Title: Rhodotorula toruloides Ribosome biogenesis protein RPF2 (RHTO_03177)

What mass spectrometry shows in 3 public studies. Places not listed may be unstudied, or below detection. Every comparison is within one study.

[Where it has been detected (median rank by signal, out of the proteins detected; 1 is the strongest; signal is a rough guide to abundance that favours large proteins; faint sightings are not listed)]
- cultured cells [no. 1100 of 2800 (3 studies, 890 to 1600)]

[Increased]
- Rhodotorula toruloides cells grown on xylose in batch bioreactors | 120 h stationary phase vs 48 h exponential phase | 1.5× (n=3)
- Rhodotorula toruloides cells grown on xylose in batch bioreactors | 168 h late stationary phase vs 48 h exponential phase | 1.8× (n=3)

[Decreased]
- Rhodotorula toruloides CBS 14 cells grown in batch bioreactor cultures under nitrogen limitation | xylose vs glucose as sole carbon source | 1.8× (n=3)